== CDC53 Cell division control protein 53, Saccharomyces cerevisiae ==

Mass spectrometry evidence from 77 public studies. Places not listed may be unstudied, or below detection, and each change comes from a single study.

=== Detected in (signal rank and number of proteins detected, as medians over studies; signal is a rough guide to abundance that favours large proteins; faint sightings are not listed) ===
• meiotic cells; rank 720 of 2600 (1 study)
• cultured cells; rank 1100 of 3300 (70 studies, middle half 820 to 1300)
• colonies; rank 1500 of 2500 (1 study)

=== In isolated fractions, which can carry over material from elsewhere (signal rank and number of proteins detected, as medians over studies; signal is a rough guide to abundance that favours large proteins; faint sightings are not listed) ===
• cultured cells, nucleus; rank 370 of 3400 (1 study)
• cultured cells, insoluble fraction; rank 520 of 3300 (1 study)
• cultured cells, chromatin; rank 870 of 4300 (2 studies, 680 to 1100)
• cultured cells, ER membranes, Rtn1 immunoisolation; rank 640 of 2300 (1 study)
• cultured cells, crude membranes; rank 830 of 3500 (1 study)
• cultured cells, 78,000 g pellet; rank 840 of 2800 (1 study)

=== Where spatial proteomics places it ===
• nucleus; yeast cells

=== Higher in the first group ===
• tunicamycin (4 h) vs untreated [wild-type Saccharomyces cerevisiae cells grown in SCD medium]: 1.9-fold (n=4)
• 2 ug/ml tunicamycin (3 h) vs untreated [whole-cell homogenate of Saccharomyces cerevisiae (strain SSY122) cells grown in SCD medium]: 1.6-fold (n=3)

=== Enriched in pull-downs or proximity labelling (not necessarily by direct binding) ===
• GFP-Sgt1 pull-down vs GFP alone, at 30 °C [anti-GFP pull-downs from Saccharomyces cerevisiae cells expressing GFP or GFP-Sgt1]: 2.2-fold (n=4)
• GFP-Sgt1 pull-down vs GFP alone, after heat shock at 42 °C for 30 min [anti-GFP pull-downs from Saccharomyces cerevisiae cells expressing GFP or GFP-Sgt1]: 2.3-fold (n=4)
• GFP-Psf2 pull-down vs untagged control, S phase [anti-GFP pull-downs from Saccharomyces cerevisiae cells]: 8300-fold (n=3)
• GFP-Psf2 pull-down vs untagged control, hydroxyurea-arrested S phase [anti-GFP pull-downs from Saccharomyces cerevisiae cells]: 550-fold (n=3)
• His-Hsc82 pull-down vs untagged strain pull-down [cobalt-affinity pull-downs from UV-irradiated Saccharomyces cerevisiae W303 cells]: 3.6-fold (n=3)

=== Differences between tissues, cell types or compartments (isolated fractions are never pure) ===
• Elo3-isolated ER membranes vs whole cell lysate [Saccharomyces cerevisiae cells expressing Elo3 bait grown in SCD complete medium]: 1.3-fold higher (n=3)
• Rtn1-isolated ER membranes vs whole cell lysate [Saccharomyces cerevisiae cells expressing Rtn1 bait grown in SCD complete medium]: 1.3-fold higher (n=3)